== ZEAMMB73_Zm00001d037962 (Malic enzyme), Zea mays ==

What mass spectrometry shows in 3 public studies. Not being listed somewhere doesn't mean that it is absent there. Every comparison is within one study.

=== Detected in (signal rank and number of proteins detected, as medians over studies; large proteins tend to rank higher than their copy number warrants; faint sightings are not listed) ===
leaf (Zea mays with Bipolaris maydis) [rank 300 of 680 (1 study)]
embryo [rank 760 of 1700 (1 study)]
leaf [rank 800 of 1700 (1 study)]